TACC1 (Transforming acidic coiled-coil containing protein 1), Macaca fascicularis

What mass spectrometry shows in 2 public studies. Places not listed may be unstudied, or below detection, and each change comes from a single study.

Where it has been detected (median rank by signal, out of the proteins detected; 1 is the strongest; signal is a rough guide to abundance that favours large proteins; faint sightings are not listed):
spinal cord  no. 2700 of 5200 (1 study)
cerebral cortex  no. 2800 of 5300 (1 study)

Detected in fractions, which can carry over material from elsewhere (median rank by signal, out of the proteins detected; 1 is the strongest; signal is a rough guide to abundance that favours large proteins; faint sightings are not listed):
cerebral cortex, synaptosomes  no. 2000 of 7900 (1 study)